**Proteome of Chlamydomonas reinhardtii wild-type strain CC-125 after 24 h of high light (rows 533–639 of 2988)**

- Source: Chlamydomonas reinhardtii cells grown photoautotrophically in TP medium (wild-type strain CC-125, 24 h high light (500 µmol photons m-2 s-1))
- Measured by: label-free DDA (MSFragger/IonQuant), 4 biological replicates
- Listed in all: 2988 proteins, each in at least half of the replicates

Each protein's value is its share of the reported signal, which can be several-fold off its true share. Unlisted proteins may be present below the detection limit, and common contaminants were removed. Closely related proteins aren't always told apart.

| Gene | Name | Amount (%) |
| --- | --- | --- |
| PHB1 | Prohibitin___(1 of 1) K17081 - prohibitin 2 (PHB2) | 0.03 |
| SUFC | Iron-sulfur cluster assembly protein___(1 of 1) K09013 - Fe-S cluster assembly ATP-binding protein (sufC) | 0.03 |
| CPL9 | Conserved in the Plant Lineage___(1 of 4) PF03364 - Polyketide cyclase / dehydrase and lipid transport (Polyketide_cyc) | 0.03 |
| NOP56 | Nucleolar protein, Component of C/D snoRNPs___(1 of 1) K14564 - nucleolar protein 56 (NOP56) | 0.03 |
| POC7 | similar to GMP phosphodiesterase, delta subunit___(1 of 1) PTHR12951 - RETINAL PROTEIN 4 | 0.03 |
| SRS4 | Serine/arginine-rich pre-mRNA splicing factor___(1 of 2) K12896 - splicing factor, arginine/serine-rich 7 (SFRS7) | 0.03 |
| TST2 | Threonyl-tRNA synthetase___(1 of 1) PTHR11451//PTHR11451:SF32 - TRNA SYNTHETASE-RELATED // THREONYL-TRNA SYNTHETASE / THREONINE--TRNA LIGASE-RELATED | 0.03 |
| CHLRE_12g546050v5 | 1-deoxy-D-xylulose-5-phosphate reductoisomerase | 0.029 |
| FAP25 | Flagellar Associated Protein 25___(1 of 1) PF11539 - Protein of unknown function (DUF3228) (DUF3228) | 0.029 |
| ASA9 | Mitochondrial F1F0 ATP synthase associated protein 9 | 0.029 |
| EIF5A | Eukaryotic initiation factor, eIF-5A___(1 of 1) K03263 - translation initiation factor 5A (EIF5A) | 0.029 |
| NUOS1 | NADH:ubiquinone oxidoreductase 76 kDa subunit___(1 of 1) K03934 - NADH dehydrogenase (ubiquinone) Fe-S protein 1 (NDUFS1) | 0.029 |
| CYN20-6 | Cyclophilin___(1 of 5) K03768 - peptidyl-prolyl cis-trans isomerase B (cyclophilin B) | 0.029 |
| PDH1 | Pyruvate dehydrogenase E1 beta subunit___(1 of 2) K00162 - pyruvate dehydrogenase E1 component beta subunit (PDHB, pdhB) | 0.029 |
| SHKA1 | 3-deoxy-D-arabino-heptulosonate 7-phosphate synthetase___(1 of 1) 2.5.1.54 - 3-deoxy-7-phosphoheptulonate synthase / Phospho-2-oxo-3-deoxyheptonate aldolase | 0.029 |
| PDS1 | phytoene desaturase___(1 of 1) K02293 - 15-cis-phytoene desaturase (PDS, crtP) | 0.029 |
| CHLRE_03g156050v5 | (1 of 2) K02838 - ribosome recycling factor (frr, MRRF, RRF) | 0.029 |
| DVR1 | 3,8-divinyl protochlorophyllide a 8-vinyl reductase, chloroplast precursor___(1 of 1) K19073 - divinyl chlorophyllide a 8-vinyl-reductase (DVR) | 0.029 |
| PRX4 | Peroxiredoxin, type II___(1 of 1) PTHR10430//PTHR10430:SF19 - PEROXIREDOXIN // SUBFAMILY NOT NAMED | 0.029 |
| CHLRE_03g152150v5 | unknown protein// | 0.029 |
| PRPS6 | Chloroplast Ribosomal Protein S6___(1 of 1) PTHR21011:SF1 - 28S RIBOSOMAL PROTEIN S6, MITOCHONDRIAL | 0.028 |
| ALS1 | Acetolactate synthase, large subunit___(1 of 1) K01652 - acetolactate synthase I/II/III large subunit (E2.2.1.6L, ilvB, ilvG, ilvI) | 0.028 |
| FAP204 | Flagellar Associated Protein 204___(1 of 1) PTHR23305//PTHR23305:SF11 - GTP-BINDING PROTEIN-RELATED // OBG-LIKE ATPASE 1 | 0.028 |
| TEF24 | LrgB-like protein___(1 of 1) PTHR30249//PTHR30249:SF0 - PUTATIVE SEROTONIN TRANSPORTER // PLASTIDAL GLYCOLATE/GLYCERATE TRANSLOCATOR 1, CHLOROPLASTIC | 0.028 |
| RHM2 | dTDP-glucose 4,6-dehydratase___(1 of 1) K12450 - UDP-glucose 4,6-dehydratase (RHM) | 0.028 |
| CHLH1 | Magnesium chelatase subunit H___(1 of 1) PTHR23304//PTHR23304:SF115 - SPOT2-RELATED // MAGNESIUM-CHELATASE SUBUNIT CHLH, CHLOROPLASTIC | 0.028 |
| GMP1 | GDP-mannose phosphorylase___(1 of 1) 2.7.7.22 - Mannose-1-phosphate guanylyltransferase (GDP) / GDP-mannose pyrophosphorylase | 0.028 |
| CPN11 | Chaperonin 11, probably chloroplastic___(1 of 1) PTHR10772//PTHR10772:SF13 - 10 KDA HEAT SHOCK PROTEIN // CHLOROPLAST CHAPERONIN 10 | 0.028 |
| EIF3I | Eukaryotic translation initiation factor 3, subunit I___(1 of 1) K03246 - translation initiation factor 3 subunit I (EIF3I) | 0.028 |
| CGL113 | Dienelactone hydrolase family protein___(1 of 2) K01061 - carboxymethylenebutenolidase (E3.1.1.45) | 0.028 |
| CPLD61 | Conserved in the Plant Lineage and Diatoms___(1 of 3) PF13599 | 0.027 |
| GND1 | 6-phosphogluconate dehydrogenase, decarboxylating___(1 of 1) 1.1.1.44 | 0.027 |
| FAP8 | Flagellar Associated Protein 8___(1 of 1) K03456 - serine/threonine-protein phosphatase 2A regulatory subunit A (PPP2R1) | 0.027 |
| CHLRE_03g194350v5 | unknown protein// | 0.027 |
| CHLRE_12g537581v5 | (1 of 1) 3.5.4.10 - IMP cyclohydrolase / Inosinicase | 0.027 |
| COX12 | Mitochondrial cytochrome c oxidase subunit___(1 of 1) K02267 - cytochrome c oxidase subunit 6b (COX6B) | 0.027 |
| ND5 | NADH-ubiquinone oxidoreductase chain 5 | 0.027 |
| AHD1 | Bifunctional aspartate kinase/homoserine dehydrogenase___(1 of 2) K12524 - bifunctional aspartokinase / homoserine dehydrogenase 1 (thrA) | 0.027 |
| CHLRE_10g418450v5 | unknown protein// | 0.027 |
| PRPL32 | Chloroplast ribosomal protein L32___(1 of 2) PF01783 - Ribosomal L32p protein family (Ribosomal_L32p) | 0.027 |
| CHLRE_11g478800v5 | unknown protein// | 0.027 |
| TRXF2 | Thioredoxin f2, chloroplast precursor___(1 of 1) PTHR10438//PTHR10438:SF258 - THIOREDOXIN // THIOREDOXIN F1, CHLOROPLASTIC-RELATED | 0.027 |
| LEU1S | Isopropylmalate dehydratase, small subunit___(1 of 1) K01704 - 3-isopropylmalate/(R)-2-methylmalate dehydratase small subunit (leuD) | 0.027 |
| CAG2 | Gamma carbonic anhydrase___(1 of 1) PTHR13061//PTHR13061:SF0 - DYNACTIN SUBUNIT P25 // GAMMA CARBONIC ANHYDRASE-LIKE 1, MITOCHONDRIAL-RELATED | 0.027 |
| PHOT | Phototropin | 0.026 |
| DAE1 | Diaminopimelate epimerase___(1 of 1) 5.1.1.7 - Diaminopimelate epimerase | 0.026 |
| TIC110 | 110 kDa translocon at the inner membrane of chloroplasts___(1 of 1) PF16940 - Chloroplast envelope transporter (Tic110) | 0.026 |
| CHLRE_17g734900v5 | (1 of 1) 3.4.17.19 - Carboxypeptidase Taq / Carboxypeptidase 1 | 0.026 |
| APE1 | acclimation of photosynthesis to environment___(1 of 1) PF11016 - Protein of unknown function (DUF2854) (DUF2854) | 0.026 |
| CHLRE_01g004950v5 | Conserved Protein with Putative intracellular protease/amidase domain___(1 of 2) 4.2.1.130 - D-lactate dehydratase / Glyoxylase III | 0.026 |
| HLA8 | Transcriptional co-activator/nuclease induced by high light___(1 of 2) 3.1.31.1 - Micrococcal nuclease / Micrococcal endonuclease | 0.026 |
| CHLG | Chlorophyll synthetase___(1 of 1) 2.5.1.62 - Chlorophyll synthase | 0.026 |
| PRO1 | Profilin___(1 of 1) K05759 - profilin (PFN) | 0.026 |
| FAP212 | Flagellar Associated Protein 212 | 0.026 |
| RAB6 | Small Rab-related GTPase___(1 of 1) K07893 - Ras-related protein Rab-6A (RAB6A) | 0.026 |
| CHLRE_10g439550v5 | (1 of 3) PTHR23354 - NUCLEOLAR PROTEIN 7/ESTROGEN RECEPTOR COACTIVATOR-RELATED | 0.026 |
| MAA7 | Tryptophan synthase beta subunit___(1 of 1) K01696 - tryptophan synthase beta chain (trpB) | 0.026 |
| GUA1 | GMP synthetase___(1 of 1) 6.3.5.2 - GMP synthase (glutamine-hydrolyzing) / GMP synthetase (glutamine-hydrolyzing) | 0.026 |
| HSP70E | Heat shock protein 70E___(1 of 1) K09489 - heat shock 70kDa protein 4 (HSPA4) | 0.026 |
| ADH11 | Alcohol dehydrogenase___(1 of 2) PTHR11695//PTHR11695:SF264 - ALCOHOL DEHYDROGENASE RELATED // ZINC-BINDING ALCOHOL DEHYDROGENASE DOMAIN-CONTAINING PROTEIN 2 | 0.026 |
| CHLRE_02g143367v5 | unknown protein// | 0.026 |
| PDX1 | Pyridoxin biosynthesis protein___(1 of 1) K06215 - pyridoxal 5'-phosphate synthase pdxS subunit (pdxS, pdx1) | 0.026 |
| CHLRE_01g001100v5 | unknown protein// | 0.026 |
| HSP90C | Heat shock protein 90C___(1 of 1) PTHR11528//PTHR11528:SF54 - HEAT SHOCK PROTEIN 90 // ENDOPLASMIN-LIKE PROTEIN-RELATED | 0.026 |
| CHLRE_07g323600v5 | (1 of 1) PF11317 - Protein of unknown function (DUF3119) (DUF3119) | 0.026 |
| RPT2 | 26S proteasome regulatory subunit___(1 of 1) K03062 - 26S proteasome regulatory subunit T2 (PSMC1, RPT2) | 0.026 |
| CCT5 | T-complex protein 1, epsilon subunit___(1 of 1) K09497 - T-complex protein 1 subunit epsilon (CCT5) | 0.025 |
| ATP4 | Mitochondrial F1F0 ATP synthase, delta subunit___(1 of 1) K02134 - F-type H+-transporting ATPase subunit delta (ATPeF1D, ATP5D, ATP16) | 0.025 |
| TEF4 | Rhodanese-like protein___(1 of 25) PF00581 - Rhodanese-like domain (Rhodanese) | 0.025 |
| SAR1 | Sar-type small GTPase___(1 of 1) K07953 - GTP-binding protein SAR1 (SAR1) | 0.025 |
| RPT6 | 26S proteasome regulatory subunit___(1 of 1) K03066 - 26S proteasome regulatory subunit T6 (PSMC5, RPT6) | 0.025 |
| CHLRE_17g741000v5 | (1 of 1) K13249 - translocon-associated protein subunit alpha (SSR1) | 0.025 |
| MMP1 | Matrix metalloproteinase, gamete lytic enzyme (G-lysin)___(1 of 37) 3.4.24.38 - Gametolysin / Lysin | 0.025 |
| CCT8 | T-complex protein 1, theta subunit___(1 of 1) K09500 - T-complex protein 1 subunit theta (CCT8) | 0.025 |
| CGL56 | Putative rhodanese-like protein___(1 of 1) PTHR34209//PTHR34209:SF1 - FAMILY NOT NAMED // RHODANESE/CELL CYCLE CONTROL PHOSPHATASE SUPERFAMILY PROTEIN | 0.025 |
| SBE2 | Starch Branching Enzyme___(1 of 3) 2.4.1.18 - 1,4-alpha-glucan branching enzyme / Glycogen branching enzyme | 0.025 |
| EIF3D | Eukaryotic translation initiation factor 3, subunit D___(1 of 1) K03251 - translation initiation factor 3 subunit D (EIF3D) | 0.024 |
| EIF4E | Eukaryotic translation initiation factor 4E___(1 of 1) K03259 - translation initiation factor 4E (EIF4E) | 0.024 |
| CHLRE_03g143887v5 | Arginyl-tRNA Synthetase___(1 of 1) 6.1.1.19 - Arginine--tRNA ligase / Arginyl-tRNA synthetase | 0.024 |
| STA4 | Starch phosphorylase___(1 of 2) 2.4.1.1 - Glycogen phosphorylase / Polyphosphorylase | 0.024 |
| THIC | Hydroxymethylpyrimidine phosphate synthase___(1 of 1) 4.1.99.17 - Phosphomethylpyrimidine synthase | 0.024 |
| CAH3 | Carbonic anhydrase 3___(1 of 1) PTHR18952:SF86 - CARBONIC ANHYDRASE-LIKE PROTEIN 1-RELATED | 0.024 |
| CHLRE_06g259450v5 | unknown protein// | 0.024 |
| THO3 | Oligoendopeptidase___(1 of 1) 3.4.24.70 - Oligopeptidase A | 0.024 |
| DNJ1 | DnaJ-like protein___(1 of 1) K09503 - DnaJ homolog subfamily A member 2 (DNAJA2) | 0.024 |
| CHLRE_07g325755v5 | (1 of 1) PTHR33606:SF3 - PROTEIN YCII | 0.024 |
| NUOA8 | ubiquinol-cytochrome c oxidoreductase chaperone___(1 of 1) K03952 - NADH dehydrogenase (ubiquinone) 1 alpha subcomplex subunit 8 (NDUFA8) | 0.024 |
| CHLRE_09g414050v5 | Nucleoside-triphosphatase RuvB-like protein___(1 of 1) K04499 - RuvB-like protein 1 (pontin 52) (RUVBL1, RVB1, INO80H) | 0.024 |
| TSF2 | Phenylalanyl-tRNA synthetase___(1 of 1) PTHR11538//PTHR11538:SF41 - PHENYLALANYL-TRNA SYNTHETASE // PHENYLALANINE--TRNA LIGASE, MITOCHONDRIAL | 0.024 |
| GLB1 | Nitrogen regulatory protein PII___(1 of 1) PTHR30115:SF11 - NITROGEN REGULATORY PROTEIN P-II HOMOLOG | 0.024 |
| NAGK1 | Acetylglutamate kinase___(1 of 1) 2.7.2.8 - Acetylglutamate kinase | 0.024 |
| CHLRE_10g429100v5 | (1 of 1) PTHR11451//PTHR11451:SF21 - TRNA SYNTHETASE-RELATED // BIFUNCTIONAL GLUTAMATE/PROLINE--TRNA LIGASE | 0.024 |
| CLPP4 | active subunit of the chloroplast ClpP complex___(1 of 3) PTHR10381//PTHR10381:SF24 - ATP-DEPENDENT CLP PROTEASE PROTEOLYTIC SUBUNIT // SUBFAMILY NOT NAMED | 0.024 |
| CPN60B1 | Chaperonin 60B1___(1 of 3) K04077 - chaperonin GroEL (groEL, HSPD1) | 0.024 |
| TSK1 | Lysyl-tRNA synthetase___(1 of 1) PTHR22594//PTHR22594:SF35 - ASPARTYL/LYSYL-TRNA SYNTHETASE // LYSINE--TRNA LIGASE | 0.024 |
| CHLRE_05g245950v5 | Dynamin-related GTPase | 0.024 |
| CAT1 | Mono-functional catalase___(1 of 1) 1.11.1.6 - Catalase | 0.024 |
| POA5 | 20S proteasome alpha subunit E___(1 of 1) K02729 - 20S proteasome subunit alpha 5 (PSMA5) | 0.023 |
| FTSH4 | FtsH-like ATPase/metalloprotease___(1 of 1) K08955 - ATP-dependent metalloprotease | 0.023 |
| CHLRE_17g696850v5 | (1 of 2) K17279 - receptor expression-enhancing protein 5/6 (REEP5_6) | 0.023 |
| CHLRE_06g278148v5 | (1 of 2) K18121 - glyoxylate/succinic semialdehyde reductase (GLYR) | 0.023 |
| NUO6 | NADH:ubiquinone oxidoreductase 51 kDa subunit___(1 of 1) K03942 - NADH dehydrogenase (ubiquinone) flavoprotein 1 (NDUFV1) | 0.023 |
| THO2 | Oligoendopeptidase___(1 of 1) 3.4.24.16 - Neurolysin / Neurotensin endopeptidase | 0.023 |
| NUO10 | NADH:ubiquinone oxidoreductase subunit 10___(1 of 1) K03940 - NADH dehydrogenase (ubiquinone) Fe-S protein 7 (NDUFS7) | 0.023 |
| EIF3K | Eukaryotic translation initiation factor 3, subunit K___(1 of 1) K15028 - translation initiation factor 3 subunit K (EIF3K) | 0.023 |
| MOT6 | EF-hand domain-containing protein | 0.023 |
| EIF3C | Eukaryotic translation initiation factor 3, subunit C___(1 of 1) K03252 - translation initiation factor 3 subunit C (EIF3C) | 0.023 |